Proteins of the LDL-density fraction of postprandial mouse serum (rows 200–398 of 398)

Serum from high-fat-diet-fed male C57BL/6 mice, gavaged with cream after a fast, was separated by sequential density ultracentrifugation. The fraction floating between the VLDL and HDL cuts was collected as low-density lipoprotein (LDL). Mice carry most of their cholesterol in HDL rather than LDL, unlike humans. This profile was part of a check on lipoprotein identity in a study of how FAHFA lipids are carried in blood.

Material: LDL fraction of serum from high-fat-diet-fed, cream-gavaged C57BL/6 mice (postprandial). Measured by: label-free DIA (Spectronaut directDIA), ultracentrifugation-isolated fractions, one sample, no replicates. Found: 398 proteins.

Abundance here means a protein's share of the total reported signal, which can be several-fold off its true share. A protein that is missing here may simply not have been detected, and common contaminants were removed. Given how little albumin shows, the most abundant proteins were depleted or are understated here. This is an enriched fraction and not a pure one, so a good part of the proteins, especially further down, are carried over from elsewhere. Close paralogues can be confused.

gene	protein	abundance (ppm)
Ces3a	Carboxylesterase 3A	5.1
Jchain	Immunoglobulin J chain	5.1
Anxa2	Annexin A2	5.1
Ca1	Carbonic anhydrase 1	5
Q99KU6	Bombesin receptor-activated protein C6orf89 homolog	5
Cd209d	CD209 antigen-like protein D	4.9
Lman2	Vesicular integral-membrane protein VIP36	4.9
Mug2	Murinoglobulin-2	4.9
Tagln	Transgelin	4.8
Csrp1	Cysteine and glycine-rich protein 1	4.7
Hnrnpa2b1	Heterogeneous nuclear ribonucleoproteins A2/B1	4.7
Apmap	Adipocyte plasma membrane-associated protein	4.6
Mbl2	Mannose-binding protein C	4.6
Htatip2	Protein HTATIP2	4.6
H4c1	Histone H4	4.5
Epb41	Protein 4.1	4.5
Plec	Plectin	4.5
Itgam	Integrin alpha-M	4.5
Stmn1	Stathmin	4.4
Gapdh	Glyceraldehyde-3-phosphate dehydrogenase	4.4
Rbp1	Retinol-binding protein 1	4.3
Ppib	Peptidyl-prolyl cis-trans isomerase B	4.2
Tor3a	Torsin-3A	4.1
Rhog	Rho-related GTP-binding protein RhoG	4.1
Anxa1	Annexin A1	4.1
Eef1a1	Elongation factor 1-alpha 1	4.1
Hspa5	Endoplasmic reticulum chaperone BiP	4
Vim	Vimentin	4
C8g	Complement component C8 gamma chain	4
Hspa8	Heat shock cognate 71 kDa protein	3.9
Ccl9	C-C motif chemokine 9	3.9
Spp1	Osteopontin	3.9
Tm2d3	TM2 domain-containing protein 3	3.9
F5	Coagulation factor V	3.9
Acp1	Low molecular weight phosphotyrosine protein phosphatase	3.8
Olfm1	Noelin	3.8
Igfbp6	Insulin-like growth factor-binding protein 6	3.7
Chgb	Secretogranin-1	3.7
P06330	Ig heavy chain V region AC38 205.12	3.7
Pla2g12b	Group XIIB secretory phospholipase A2-like protein	3.6
Ganab	Neutral alpha-glucosidase AB	3.6
Ube2v2	Ubiquitin-conjugating enzyme E2 variant 2	3.5
Lyve1	Lymphatic vessel endothelial hyaluronic acid receptor 1	3.5
Arl1	ADP-ribosylation factor-like protein 1	3.5
Hint1	Adenosine 5'-monophosphoramidase HINT1	3.4
Ube2n	Ubiquitin-conjugating enzyme E2 N	3.4
Dmtn	Dematin	3.4
Timp3	Metalloproteinase inhibitor 3	3.4
Rab1a	Ras-related protein Rab-1A	3.3
F10	Coagulation factor X	3.3
Mien1	Migration and invasion enhancer 1	3.3
Ecm1	Extracellular matrix protein 1	3.3
Tcn2	Transcobalamin-2	3.3
Ihh	Indian hedgehog protein	3.3
Myh1	Myosin-1	3.2
Calm1/Calm2/Calm3	Calmodulin-1	3.2
Cpb2	Carboxypeptidase B2	3.2
Lyz1	Lysozyme C-1	3.1
Bsg	Basigin	3.1
Procr	Endothelial protein C receptor	3.1
Coch	Cochlin	3.1
Ctsd	Cathepsin D	3
Anpep	Aminopeptidase N	3
Eef1d	Elongation factor 1-delta	3
Olfm3	Noelin-3	3
Lipc	Hepatic triacylglycerol lipase	2.9
Plin4	Perilipin-4	2.9
Plxdc1	Plexin domain-containing protein 1	2.9
Nedd8	Ubiquitin-like protein NEDD8	2.9
Bche	Cholinesterase	2.8
Sumo2	Small ubiquitin-related modifier 2	2.7
Prdx2	Peroxiredoxin-2	2.7
Tnnt3	Troponin T, fast skeletal muscle	2.6
Ufm1	Ubiquitin-fold modifier 1	2.6
Crip2	Cysteine-rich protein 2	2.6
Cyp2f2	Cytochrome P450 2F2	2.6
Ighv4-1	Immunoglobulin heavy variable 4-1	2.6
Eif2s2	Eukaryotic translation initiation factor 2 subunit 2	2.6
Ahnak	AHNAK nucleoprotein	2.5
Ube2d2	Ubiquitin-conjugating enzyme E2 D2	2.5
Fn1	Fibronectin	2.4
Pdap1	28 kDa heat- and acid-stable phosphoprotein	2.4
Serbp1	SERPINE1 mRNA-binding protein 1	2.4
Tagln2	Transgelin-2	2.4
Naca	Nascent polypeptide-associated complex subunit alpha, muscle-specific form	2.3
Zg16	Zymogen granule membrane protein 16	2.3
Tpt1	Translationally-controlled tumor protein	2.3
Reg3g	Regenerating islet-derived protein 3-gamma	2.3
Rhoa	Transforming protein RhoA	2.2
AI182371	Expressed sequence AI182371	2.2
Prdx1	Peroxiredoxin-1	2.1
F13b	Coagulation factor XIII B chain	2.1
Ctsb	Cathepsin B	2.1
Fgg	Fibrinogen gamma chain	2.1
Obp1a	Odorant-binding protein 1a	2.1
Igfbp4	Insulin-like growth factor-binding protein 4	2.1
Fgb	Fibrinogen beta chain	2.1
Tubb4b	Tubulin beta-4B chain	2
Atp5f1b	ATP synthase F(1) complex catalytic subunit beta, mitochondrial	2
Sh3bgrl	Adapter Sh3bgrl	2
Col6a3	von Willebrand factor A domain-containing protein 1	2
Ywhaq	14-3-3 protein theta	2
Plxdc2	Plexin domain-containing protein 2	2
Ckm	Creatine kinase M-type	2
Ncam1	Neural cell adhesion molecule 1	1.9
Acyp1	Acylphosphatase-1	1.9
Ranbp1	Ran-specific GTPase-activating protein	1.9
Tuba1b/Tuba1a/Tuba1c	Tubulin alpha-1B chain	1.9
Acyp2	Acylphosphatase-2	1.9
Insl3	Insulin-like 3	1.8
Ehd2	EH domain-containing protein 2	1.8
Dhrs1	Dehydrogenase/reductase SDR family member 1	1.8
Nccrp1	F-box only protein 50	1.8
C8b	Complement component C8 beta chain	1.8
Apobr	Apolipoprotein B receptor	1.7
Basp1	Brain acid soluble protein 1	1.7
Atox1	Copper transport protein ATOX1	1.6
Igkv12-44	Immunoglobulin kappa variable 12-44	1.6
C8a	Complement component C8 alpha chain	1.6
Sdf4	45 kDa calcium-binding protein	1.6
Rpl22	Large ribosomal subunit protein eL22	1.6
Tpm3	Tropomyosin alpha-3 chain	1.6
Psapl1	Proactivator polypeptide-like 1	1.5
Park7	Parkinson disease protein 7 homolog	1.5
Epb41l2	Band 4.1-like protein 2	1.5
Ptma	Prothymosin alpha	1.5
Plin3	Perilipin-3	1.5
Plin2	Perilipin-2	1.4
Lgals7	Galectin-7	1.3
Rplp2	Large ribosomal subunit protein P2	1.3
Serpine2	Glia-derived nexin	1.3
Npc2	NPC intracellular cholesterol transporter 2	1.3
Pla2g4a	Cytosolic phospholipase A2	1.3
Prkcsh	Glucosidase 2 subunit beta	1.3
Thbs4	Thrombospondin-4	1.2
Sod1	Superoxide dismutase [Cu-Zn]	1.2
Rab8b	Ras-related protein Rab-8B	1.2
Lrrn4	Leucine-rich repeat neuronal protein 4	1.2
Tpm4	Tropomyosin alpha-4 chain	1.2
Plaat3	Phospholipase A and acyltransferase 3	1.2
Rpl38	Large ribosomal subunit protein eL38	1.2
Bola2	BolA-like protein 2	1.1
Clec3b	Tetranectin	1.1
Rnase1	Ribonuclease pancreatic	1.1
P03977	Ig kappa chain V-III region 50S10.1	1.1
Mfge8	Lactadherin	1.1
H1-2/H1-3	Histone H1.2	1.1
Sparcl1	SPARC-like protein 1	1
Ralb	Ras-related protein Ral-B	1
Eif1ax	Eukaryotic translation initiation factor 1A, X-chromosomal	1
Lgals2	Galectin-2	1
Spon1	Spondin-1	0.99
Igkc	Immunoglobulin kappa constant	0.99
Ctsz	Cathepsin Z	0.97
Tor1a	Torsin-1A	0.97
Igkv4-57	Immunoglobulin kappa variable 4-57	0.91
Prxl2a	Peroxiredoxin-like 2A	0.88
Cavin2	Caveolae-associated protein 2	0.87
Pdia3	Protein disulfide-isomerase A3	0.86
Canx	Calnexin	0.86
Lmna	Prelamin-A/C	0.85
Col1a2	Collagen alpha-2(I) chain	0.84
Reg3b	Regenerating islet-derived protein 3-beta	0.83
Cdh2	Cadherin-2	0.82
Dsc2	Desmocollin-2	0.81
Mpig6b	Megakaryocyte and platelet inhibitory receptor G6b	0.8
Prss3b	trypsin	0.8
Mcam	Cell surface glycoprotein MUC18	0.78
FRRS1	Ferric-chelate reductase 1	0.78
Ttn	Titin	0.76
Psme2	Proteasome activator complex subunit 2	0.76
Pea15	Astrocytic phosphoprotein PEA-15	0.72
Ltbp1	Latent-transforming growth factor beta-binding protein 1	0.72
Pxdn	Peroxidasin homolog	0.69
Fam3c	Protein FAM3C	0.69
Lsp1	Lymphocyte-specific protein 1	0.67
Slc4a1	Band 3 anion transport protein	0.64
Spink5	Serine peptidase inhibitor, Kazal type 5	0.63
Gnb2	Guanine nucleotide-binding protein G(I)/G(S)/G(T) subunit beta-2	0.62
Pcbp1	Poly(rC)-binding protein 1	0.6
Fap	Prolyl endopeptidase FAP	0.54
Txndc17	Thioredoxin domain-containing protein 17	0.53
Cfhr1	Complement factor H-related 1	0.52
Bin2	Bridging integrator 2	0.52
Snx3	Sorting nexin-3	0.51
F13a1	Coagulation factor XIII A chain	0.44
Rab8a	Ras-related protein Rab-8A	0.41
Cmpk1	UMP-CMP kinase	0.4
Gnb1	Guanine nucleotide-binding protein G(I)/G(S)/G(T) subunit beta-1	0.39
Hsp90ab1	Heat shock protein HSP 90-beta	0.38
Phpt1	14 kDa phosphohistidine phosphatase	0.38
Ube2l3	Ubiquitin-conjugating enzyme E2 L3	0.37
Enpp7	Ectonucleotide pyrophosphatase/phosphodiesterase family member 7	0.37
Dynll2	Dynein light chain 2, cytoplasmic	0.36
Eif1	Eukaryotic translation initiation factor 1	0.33
Eef2	Elongation factor 2	0.33
Hal	Histidine ammonia-lyase	0.27
Ccn2	CCN family member 2	0.25
B4galt1	Beta-1,4-galactosyltransferase 1	0.22